**Polar metabolites in clubroot-inoculated canola (Brassica napus) seedlings, 7 days after inoculation, by negative-mode HILIC**

Hi-Q canola, a cultivar susceptible to clubroot, was grown in growing mix with no added silicon and inoculated with Plasmodiophora brassicae. Seven days later the plants were washed, pooled, frozen and extracted for targeted metabolite analysis. These plants are the untreated reference for a study of silicon as a soil amendment against clubroot.

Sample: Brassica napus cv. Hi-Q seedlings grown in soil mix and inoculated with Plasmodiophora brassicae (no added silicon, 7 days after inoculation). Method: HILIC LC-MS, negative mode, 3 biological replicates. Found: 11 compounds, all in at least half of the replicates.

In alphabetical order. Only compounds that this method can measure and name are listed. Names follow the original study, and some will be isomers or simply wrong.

Asparagine
Aspartic acid
Coniferin
Leucine
Phenylalanine
Roseoside
Serine
Sinalbin B
Threonine
Tyrosine
Valine

Besides amino acids, the panel includes the monolignol glucoside coniferin, a stored precursor of lignin. It also includes the megastigmane glycoside roseoside and sinalbin B, an indole phytoalexin first described from white mustard.